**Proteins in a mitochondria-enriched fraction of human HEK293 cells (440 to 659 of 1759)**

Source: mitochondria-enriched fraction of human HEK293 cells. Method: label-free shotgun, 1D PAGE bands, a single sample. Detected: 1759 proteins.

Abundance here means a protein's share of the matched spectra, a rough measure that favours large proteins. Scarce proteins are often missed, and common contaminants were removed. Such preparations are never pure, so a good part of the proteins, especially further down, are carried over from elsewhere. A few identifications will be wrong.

* ACOX1 (Peroxisomal acyl-coenzyme A oxidase 1) [0.049%, usual location: peroxisome]
* PCCB (Propionyl-CoA carboxylase beta chain, mitochondrial) [0.049%, usual location: mitochondrion]
* DHRS4 (Dehydrogenase/reductase SDR family member 4) [0.049%, usual location: peroxisome and nucleus]
* PRDX6 (Peroxiredoxin-6) [0.049%, usual location: cytoplasm and lysosome]
* HARS2 (Histidine--tRNA ligase, mitochondrial) [0.049%, usual location: mitochondrion]
* GLA (Alpha-galactosidase A) [0.049%, usual location: lysosome]
* ALDH5A1 (Succinate-semialdehyde dehydrogenase, mitochondrial) [0.049%, usual location: mitochondrion]
* TAGLN2 (Transgelin-2) [0.049%]
* ATP2B1 (Plasma membrane calcium-transporting ATPase 1) [0.049%, usual location: cell membrane and basolateral cell membrane]
* IPO4 (Importin-4) [0.049%, usual location: cytoplasm and nucleus]
* SRPRA (Signal recognition particle receptor subunit alpha) [0.049%, usual location: endoplasmic reticulum]
* RPL9 (Large ribosomal subunit protein uL6) [0.049%, usual location: cytoplasm]
* TRMU (Mitochondrial tRNA-specific 2-thiouridylase 1) [0.049%, usual location: mitochondrion]
* TDRKH (Tudor and KH domain-containing protein) [0.049%, usual location: cytoplasm and mitochondrion]
* EEF1G (Elongation factor 1-gamma) [0.049%]
* PAICS (Bifunctional phosphoribosylaminoimidazole carboxylase/phosphoribosylaminoimidazole succinocarboxamide synthetase) [0.049%]
* EPRS1 (Bifunctional glutamate/proline--tRNA ligase) [0.047%, usual location: cytoplasm and cytosol]
* TMEM126A (Transmembrane protein 126A) [0.047%, usual location: mitochondrion]
* TXNRD2 (Thioredoxin reductase 2, mitochondrial) [0.047%, usual location: mitochondrion]
* BCL2L13 (Bcl-2-like protein 13) [0.047%, usual location: mitochondrion and nucleus]
* HPRT1 (Hypoxanthine-guanine phosphoribosyltransferase) [0.047%, usual location: cytoplasm]
* ACSL3 (Fatty acid CoA ligase Acsl3) [0.047%, usual location: mitochondrion and peroxisome]
* MRPL9 (Large ribosomal subunit protein bL9m) [0.047%, usual location: mitochondrion]
* ERP29 (Endoplasmic reticulum resident protein 29) [0.047%, usual location: endoplasmic reticulum and melanosome]
* SUOX (Sulfite oxidase, mitochondrial) [0.047%, usual location: mitochondrion]
* GRHPR (Glyoxylate reductase/hydroxypyruvate reductase) [0.047%]
* MRS2 (Magnesium transporter MRS2 homolog, mitochondrial) [0.047%, usual location: mitochondrion]
* BID (BH3-interacting domain death agonist) [0.047%, usual location: cytoplasm and mitochondrion]
* MRPL3 (Large ribosomal subunit protein uL3m) [0.047%, usual location: mitochondrion]
* BCKDK (Branched-chain alpha-ketoacid dehydrogenase kinase) [0.047%, usual location: mitochondrion]
* UGGT1 (UDP-glucose:glycoprotein glucosyltransferase 1) [0.047%, usual location: endoplasmic reticulum]
* ACAD8 (Isobutyryl-CoA dehydrogenase, mitochondrial) [0.047%, usual location: mitochondrion]
* DSG2 (Desmoglein-2) [0.047%, usual location: cell membrane and cell junction]
* OCIAD1 (OCIA domain-containing protein 1) [0.047%, usual location: endosome]
* CNP (2',3'-cyclic-nucleotide 3'-phosphodiesterase) [0.047%, usual location: membrane and melanosome]
* NDUFA5 (NADH dehydrogenase [ubiquinone] 1 alpha subcomplex subunit 5) [0.047%, usual location: mitochondrion]
* MRPL11 (Large ribosomal subunit protein uL11m) [0.047%, usual location: mitochondrion]
* TOMM20 (Mitochondrial import receptor subunit TOM20 homolog) [0.044%, usual location: mitochondrion]
* HNRNPA1 (Heterogeneous nuclear ribonucleoprotein A1) [0.044%, usual location: nucleus and cytoplasm]
* LBR (Delta(14)-sterol reductase LBR) [0.044%, usual location: nucleus and endoplasmic reticulum]
* VWA8 (von Willebrand factor A domain-containing protein 8) [0.044%, usual location: mitochondrion and peroxisome]
* RHOT2 (Mitochondrial Rho GTPase 2) [0.044%, usual location: mitochondrion]
* NT5C3A (Cytosolic 5'-nucleotidase 3A) [0.044%, usual location: cytoplasm and endoplasmic reticulum]
* MRPL19 (Large ribosomal subunit protein bL19m) [0.044%, usual location: mitochondrion]
* GSR (Glutathione reductase, mitochondrial) [0.044%, usual location: mitochondrion and cytoplasm]
* KPNA2 (Importin subunit alpha-1) [0.044%, usual location: cytoplasm and nucleus]
* BAX (Apoptosis regulator BAX) [0.044%, usual location: mitochondrion and cytoplasm]
* BCAT2 (Branched-chain-amino-acid aminotransferase, mitochondrial) [0.044%, usual location: mitochondrion]
* SARM1 (NAD(+) hydrolase SARM1) [0.044%, usual location: cytoplasm and cell projection]
* MAIP1 (m-AAA protease-interacting protein 1, mitochondrial) [0.044%, usual location: mitochondrion]
* MPP2 (MAGUK p55 subfamily member 2) [0.044%, usual location: cytoplasm and cytoskeleton]
* MRM3 (rRNA methyltransferase 3, mitochondrial) [0.044%, usual location: mitochondrion]
* RAB5C (Ras-related protein Rab-5C) [0.044%, usual location: cell membrane and early endosome membrane]
* FAHD1 (Oxaloacetate tautomerase FAHD1, mitochondrial) [0.044%, usual location: mitochondrion and cytoplasm]
* SOD1 (Superoxide dismutase [Cu-Zn]) [0.044%, usual location: cytoplasm and nucleus]
* SLC25A22 (Mitochondrial glutamate carrier 1) [0.044%, usual location: mitochondrion]
* MRPS5 (Small ribosomal subunit protein uS5m) [0.044%, usual location: mitochondrion]
* ATP2A2 (Sarcoplasmic/endoplasmic reticulum calcium ATPase 2) [0.044%, usual location: endoplasmic reticulum and sarcoplasmic reticulum membrane]
* MMAB (Corrinoid adenosyltransferase MMAB) [0.044%, usual location: mitochondrion]
* PARS2 (Probable proline--tRNA ligase, mitochondrial) [0.044%, usual location: mitochondrion]
* CAP1 (Adenylyl cyclase-associated protein 1) [0.042%, usual location: cell membrane]
* FDXR (NADPH:adrenodoxin oxidoreductase, mitochondrial) [0.042%, usual location: mitochondrion]
* LTA4H (Leukotriene A-4 hydrolase) [0.042%, usual location: cytoplasm]
* MTARC1 (Mitochondrial amidoxime-reducing component 1) [0.042%, usual location: mitochondrion and membrane]
* CANX (Calnexin) [0.042%, usual location: endoplasmic reticulum and mitochondrion]
* HSP90B1 (Endoplasmin) [0.042%, usual location: endoplasmic reticulum and sarcoplasmic reticulum lumen]
* GANAB (Neutral alpha-glucosidase AB) [0.042%, usual location: endoplasmic reticulum and Golgi]
* ACAT2 (Acetyl-CoA acetyltransferase, cytosolic) [0.042%, usual location: cytoplasm and cytosol]
* ERP44 (Endoplasmic reticulum resident protein 44) [0.042%, usual location: endoplasmic reticulum]
* XRCC6 (X-ray repair cross-complementing protein 6) [0.042%, usual location: nucleus and chromosome]
* APOOL (MICOS complex subunit MIC27) [0.042%, usual location: mitochondrion]
* NDUFA13 (NADH dehydrogenase [ubiquinone] 1 alpha subcomplex subunit 13) [0.042%, usual location: mitochondrion and nucleus]
* HDHD3 (Haloacid dehalogenase-like hydrolase domain-containing protein 3) [0.042%]
* TAMM41 (Phosphatidate cytidylyltransferase, mitochondrial) [0.042%, usual location: mitochondrion]
* ERBIN (Erbin) [0.042%, usual location: cell junction and hemidesmosome]
* GNAI3 (Guanine nucleotide-binding protein G(i) subunit alpha-3) [0.042%, usual location: cytoplasm and cell membrane]
* SERPINH1 (Serpin H1) [0.042%, usual location: endoplasmic reticulum]
* TRABD (TraB domain-containing protein) [0.039%]
* LRRC1 (Leucine-rich repeat-containing protein 1) [0.039%, usual location: cytoplasm and membrane]
* SERBP1 (SERPINE1 mRNA-binding protein 1) [0.039%, usual location: cytoplasm and nucleus]
* CTPS1 (CTP synthase 1) [0.039%, usual location: cytoplasm and cytosol]
* HACL1 (2-hydroxyacyl-CoA lyase 1) [0.039%, usual location: peroxisome]
* PTPRF (Receptor-type tyrosine-protein phosphatase F) [0.039%, usual location: membrane]
* ARG2 (Arginase-2, mitochondrial) [0.039%, usual location: mitochondrion]
* ATP6V1B2 (V-type proton ATPase subunit B, brain isoform) [0.039%, usual location: apical cell membrane and melanosome]
* MRPL16 (Large ribosomal subunit protein uL16m) [0.039%, usual location: mitochondrion]
* GNA13 (Guanine nucleotide-binding protein subunit alpha-13) [0.039%, usual location: cell membrane and melanosome]
* TIMMDC1 (Complex I assembly factor TIMMDC1, mitochondrial) [0.039%, usual location: mitochondrion]
* SYNJ2BP (Synaptojanin-2-binding protein) [0.039%, usual location: mitochondrion]
* ERLIN2 (Erlin-2) [0.039%, usual location: endoplasmic reticulum]
* EIF3A (Eukaryotic translation initiation factor 3 subunit A) [0.039%, usual location: cytoplasm]
* C8orf82 (UPF0598 protein C8orf82) [0.039%]
* EZR (Ezrin) [0.039%, usual location: apical cell membrane and cell projection]
* LACTB (Serine beta-lactamase-like protein LACTB, mitochondrial) [0.039%, usual location: mitochondrion]
* PUS1 (Pseudouridylate synthase 1 homolog) [0.039%, usual location: mitochondrion and nucleus]
* NIPSNAP3A (Protein NipSnap homolog 3A) [0.039%, usual location: cytoplasm and cytosol]
* GFM2 (Ribosome-releasing factor 2, mitochondrial) [0.039%, usual location: mitochondrion]
* GFAP (Glial fibrillary acidic protein) [0.039%, usual location: cytoplasm]
* PCBP2 (Poly(rC)-binding protein 2) [0.039%, usual location: nucleus and cytoplasm]
* PRDX2 (Peroxiredoxin-2) [0.039%, usual location: cytoplasm]
* ACTR3 (Actin-related protein 3) [0.039%, usual location: cytoplasm and cytoskeleton]
* DHODH (Dihydroorotate dehydrogenase (quinone), mitochondrial) [0.039%, usual location: mitochondrion]
* CTSD (Cathepsin D) [0.039%, usual location: lysosome and melanosome]
* ACSF3 (Malonate--CoA ligase ACSF3, mitochondrial) [0.039%, usual location: mitochondrion]
* VAT1 (Synaptic vesicle membrane protein VAT-1 homolog) [0.039%, usual location: cytoplasm and mitochondrion]
* AK3 (GTP:AMP phosphotransferase AK3, mitochondrial) [0.039%, usual location: mitochondrion]
* CHDH (Choline dehydrogenase, mitochondrial) [0.039%, usual location: mitochondrion]
* ARF1 (ADP-ribosylation factor 1) [0.039%, usual location: Golgi and synapse]
* ATAD3B (ATPase family AAA domain-containing protein 3B) [0.039%, usual location: mitochondrion]
* FPGS (Folylpolyglutamate synthase, mitochondrial) [0.039%, usual location: mitochondrion and cytoplasm]
* HSPE1 (10 kDa heat shock protein, mitochondrial) [0.039%, usual location: mitochondrion]
* MRPS23 (Small ribosomal subunit protein mS23) [0.039%, usual location: mitochondrion]
* CDH2 (Cadherin-2) [0.039%, usual location: cell membrane and sarcolemma]
* SURF4 (Surfeit locus protein 4) [0.039%, usual location: endoplasmic reticulum and Golgi]
* NDUFAF5 (Arginine-hydroxylase NDUFAF5, mitochondrial) [0.037%, usual location: mitochondrion]
* IDH3G (Isocitrate dehydrogenase [NAD] subunit gamma, mitochondrial) [0.037%, usual location: mitochondrion]
* GNA11 (Guanine nucleotide-binding protein subunit alpha-11) [0.037%, usual location: cell membrane and cytoplasm]
* ATP5MC1/ATP5MC3/ATP5MC2 (ATP synthase F(0) complex subunit C1, mitochondrial) [0.037%, usual location: mitochondrion]
* EIF4H (Eukaryotic translation initiation factor 4H) [0.037%, usual location: cytoplasm and perinuclear region]
* FLOT2 (Flotillin-2) [0.037%, usual location: cell membrane and membrane]
* HNRNPA2B1 (Heterogeneous nuclear ribonucleoproteins A2/B1) [0.037%, usual location: nucleus and nucleoplasm]
* KTN1 (Kinectin) [0.037%, usual location: endoplasmic reticulum]
* PNP (Purine nucleoside phosphorylase) [0.037%, usual location: cytoplasm]
* FARSB (Phenylalanine--tRNA ligase beta subunit) [0.037%, usual location: cytoplasm]
* PLS1 (Plastin-1) [0.037%, usual location: cytoplasm and cell projection]
* SCO1 (Protein SCO1 homolog, mitochondrial) [0.037%, usual location: mitochondrion]
* COQ8B (Atypical kinase COQ8B, mitochondrial) [0.037%, usual location: mitochondrion and cytoplasm]
* HSD17B12 (Very-long-chain 3-oxoacyl-CoA reductase) [0.037%, usual location: endoplasmic reticulum]
* POR (NADPH--cytochrome P450 reductase) [0.037%, usual location: endoplasmic reticulum]
* G3BP1 (Ras GTPase-activating protein-binding protein 1) [0.037%, usual location: cytoplasm and cytosol]
* EMC1 (ER membrane protein complex subunit 1) [0.037%, usual location: endoplasmic reticulum]
* MRPL2 (Large ribosomal subunit protein uL2m) [0.037%, usual location: mitochondrion]
* MRPL46 (Large ribosomal subunit protein mL46) [0.037%, usual location: mitochondrion]
* CAND1 (Cullin-associated NEDD8-dissociated protein 1) [0.037%, usual location: cytoplasm and nucleus]
* POLG (DNA polymerase subunit gamma-1) [0.037%, usual location: mitochondrion]
* GCDH (Glutaryl-CoA dehydrogenase, mitochondrial) [0.037%, usual location: mitochondrion]
* MARCKS (Myristoylated alanine-rich C-kinase substrate) [0.037%, usual location: cell membrane and cytoplasm]
* ADSS2 (Adenylosuccinate synthetase isozyme 2) [0.037%, usual location: cytoplasm and mitochondrion]
* GMPS (GMP synthase [glutamine-hydrolyzing]) [0.037%, usual location: cytoplasm and cytosol]
* TKT (Transketolase) [0.037%]
* HSDL1 (Inactive hydroxysteroid dehydrogenase-like protein 1) [0.037%, usual location: mitochondrion]
* ABCC1 (Multidrug resistance-associated protein 1) [0.037%, usual location: cell membrane and basolateral cell membrane]
* FAF2 (FAS-associated factor 2) [0.037%, usual location: cytoplasm and lipid droplet]
* LAMP2 (Lysosome-associated membrane glycoprotein 2) [0.037%, usual location: lysosome and endosome membrane]
* GLDC (Glycine dehydrogenase (decarboxylating), mitochondrial) [0.037%, usual location: mitochondrion]
* ATPAF2 (ATP synthase mitochondrial F1 complex assembly factor 2) [0.037%, usual location: mitochondrion]
* RPS17 (Small ribosomal subunit protein eS17) [0.037%, usual location: cytoplasm and nucleus]
* GLB1 (Beta-galactosidase) [0.037%, usual location: lysosome and cytoplasm]
* HACD3 (Very-long-chain (3R)-3-hydroxyacyl-CoA dehydratase 3) [0.037%, usual location: endoplasmic reticulum]
* CRAT (Carnitine O-acetyltransferase) [0.037%, usual location: endoplasmic reticulum and peroxisome]
* UQCRH (Cytochrome b-c1 complex subunit 6, mitochondrial) [0.037%, usual location: mitochondrion]
* TMEM126B (Complex I assembly factor TMEM126B, mitochondrial) [0.037%, usual location: mitochondrion]
* MRPL38 (Large ribosomal subunit protein mL38) [0.037%, usual location: mitochondrion]
* YARS1 (Tyrosine--tRNA ligase, cytoplasmic) [0.034%, usual location: cytoplasm and nucleus]
* FASTKD3 (FAST kinase domain-containing protein 3, mitochondrial) [0.034%, usual location: mitochondrion]
* DSP (Desmoplakin) [0.034%, usual location: cell junction and desmosome]
* PGAM1 (Phosphoglycerate mutase 1) [0.034%]
* GLO1 (Lactoylglutathione lyase) [0.034%]
* RIDA (2-iminobutanoate/2-iminopropanoate deaminase) [0.034%, usual location: cytoplasm and nucleus]
* MTDH (Protein LYRIC) [0.034%, usual location: endoplasmic reticulum and nucleus]
* BPHL (Serine hydrolase BPHL) [0.034%, usual location: mitochondrion]
* GADD45GIP1 (Large ribosomal subunit protein mL64) [0.034%, usual location: mitochondrion and nucleus]
* STT3A (Dolichyl-diphosphooligosaccharide--protein glycosyltransferase subunit STT3A) [0.034%, usual location: endoplasmic reticulum]
* GALNT2 (Polypeptide N-acetylgalactosaminyltransferase 2) [0.034%, usual location: Golgi and secreted]
* ETF1 (Eukaryotic peptide chain release factor subunit 1) [0.034%, usual location: cytoplasm]
* IQGAP2 (Ras GTPase-activating-like protein IQGAP2) [0.034%]
* PRDX4 (Peroxiredoxin-4) [0.034%, usual location: cytoplasm and endoplasmic reticulum]
* SPG7 (Mitochondrial inner membrane m-AAA protease component paraplegin) [0.034%, usual location: mitochondrion]
* DCXR (L-xylulose reductase) [0.034%, usual location: membrane]
* CA2 (Carbonic anhydrase 2) [0.034%, usual location: cytoplasm and cell membrane]
* WARS1 (Tryptophan--tRNA ligase, cytoplasmic) [0.034%, usual location: cytoplasm]
* ARMCX3 (Armadillo repeat-containing X-linked protein 3) [0.034%, usual location: mitochondrion and cytoplasm]
* PPOX (Protoporphyrinogen oxidase) [0.034%, usual location: mitochondrion]
* AHNAK (Neuroblast differentiation-associated protein AHNAK) [0.034%, usual location: nucleus]
* OPA1 (Dynamin-like GTPase OPA1, mitochondrial) [0.034%, usual location: mitochondrion]
* ILVBL (2-hydroxyacyl-CoA lyase 2) [0.034%, usual location: endoplasmic reticulum]
* STIP1 (Stress-induced-phosphoprotein 1) [0.034%, usual location: cytoplasm and nucleus]
* GNPAT (Dihydroxyacetone phosphate acyltransferase) [0.034%, usual location: peroxisome]
* CPNE3 (Copine-3) [0.034%, usual location: nucleus and cytoplasm]
* PRKACA (cAMP-dependent protein kinase catalytic subunit alpha) [0.034%, usual location: cytoplasm and cell membrane]
* MYH9 (Myosin-9) [0.032%, usual location: cytoplasm and cytoskeleton]
* WDR6 (tRNA (34-2'-O)-methyltransferase regulator WDR6) [0.032%, usual location: cytoplasm]
* TST (Thiosulfate sulfurtransferase) [0.032%, usual location: mitochondrion]
* TMED10 (Transmembrane emp24 domain-containing protein 10) [0.032%, usual location: endoplasmic reticulum and Golgi]
* COQ5 (2-methoxy-6-polyprenyl-1,4-benzoquinol methylase, mitochondrial) [0.032%, usual location: mitochondrion]
* ACP6 (Lysophosphatidic acid phosphatase type 6) [0.032%, usual location: mitochondrion]
* ALDH6A1 (Methylmalonate-semialdehyde/malonate-semialdehyde dehydrogenase [acylating], mitochondrial) [0.032%, usual location: mitochondrion]
* NDUFS8 (NADH dehydrogenase [ubiquinone] iron-sulfur protein 8, mitochondrial) [0.032%, usual location: mitochondrion]
* EIF3L (Eukaryotic translation initiation factor 3 subunit L) [0.032%, usual location: cytoplasm]
* EPHX1 (Epoxide hydrolase 1) [0.032%, usual location: microsome membrane and endoplasmic reticulum]
* ELAC2 (Zinc phosphodiesterase ELAC protein 2) [0.032%, usual location: mitochondrion and nucleus]
* MIEF1 (Mitochondrial dynamics protein MIEF1) [0.032%, usual location: mitochondrion]
* PCMT1 (Protein-L-isoaspartate(D-aspartate) O-methyltransferase) [0.032%, usual location: cytoplasm and cytosol]
* PA2G4 (Proliferation-associated protein 2G4) [0.032%, usual location: cytoplasm and nucleus]
* SRPRB (Signal recognition particle receptor subunit beta) [0.032%, usual location: endoplasmic reticulum]
* PGD (6-phosphogluconate dehydrogenase, decarboxylating) [0.032%, usual location: cytoplasm]
* GNAI1 (Guanine nucleotide-binding protein G(i) subunit alpha-1) [0.032%, usual location: nucleus and cytoplasm]
* FERMT2 (Fermitin family homolog 2) [0.032%, usual location: cytoplasm and cell cortex]
* CSNK2A1 (Casein kinase II subunit alpha) [0.032%, usual location: nucleus]
* NPM1 (Nucleophosmin) [0.032%, usual location: nucleus and nucleolus]
* ACTR1A (Alpha-centractin) [0.032%, usual location: cytoplasm and cytoskeleton]
* FLNC (Filamin-C) [0.032%, usual location: cytoplasm and membrane]
* RCC1L (RCC1-like G exchanging factor-like protein) [0.032%, usual location: mitochondrion]
* ASNS (Asparagine synthetase [glutamine-hydrolyzing]) [0.032%]
* PDSS2 (All trans-polyprenyl-diphosphate synthase PDSS2) [0.032%, usual location: mitochondrion]
* USP30 (Ubiquitin carboxyl-terminal hydrolase 30) [0.032%, usual location: mitochondrion]
* VCL (Vinculin) [0.032%, usual location: cell membrane and cell junction]
* CHCHD3 (MICOS complex subunit MIC19) [0.032%, usual location: mitochondrion and cytoplasm]
* OLA1 (Obg-like ATPase 1) [0.032%, usual location: cytoplasm and nucleus]
* EIF3F (Eukaryotic translation initiation factor 3 subunit F) [0.032%, usual location: cytoplasm]
* MTIF2 (Translation initiation factor IF-2, mitochondrial) [0.032%, usual location: mitochondrion]
* PDSS1 (All trans-polyprenyl-diphosphate synthase PDSS1) [0.032%, usual location: mitochondrion]
* NSF (Vesicle-fusing ATPase) [0.032%, usual location: cytoplasm]
* RPS5 (Small ribosomal subunit protein uS7) [0.03%, usual location: cytoplasm and nucleus]
* CCDC51 (Mitochondrial potassium channel) [0.03%, usual location: mitochondrion]
* FIS1 (Mitochondrial fission 1 protein) [0.03%, usual location: mitochondrion and peroxisome]
* RBFA (Putative ribosome-binding factor A, mitochondrial) [0.03%, usual location: mitochondrion]
* IPO7 (Importin-7) [0.03%, usual location: cytoplasm and nucleus]
* SFXN2 (Sideroflexin-2) [0.03%, usual location: mitochondrion]
* NDUFB7 (NADH dehydrogenase [ubiquinone] 1 beta subcomplex subunit 7) [0.03%, usual location: mitochondrion]